Title: PGF2a-EA

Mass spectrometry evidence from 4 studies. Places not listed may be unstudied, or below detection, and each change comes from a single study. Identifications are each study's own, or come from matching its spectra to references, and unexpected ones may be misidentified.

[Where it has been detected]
• blood plasma (Homo sapiens)	1 study
• left lung (Macaca mulatta)	1 study
• right lung (Macaca mulatta)	1 study
• trachea (Macaca mulatta)	1 study
• adipose tissue (Mus musculus)	1 study
• adipose tissue (Ovis aries)	1 study
• pulmonary artery (Ovis aries)	1 study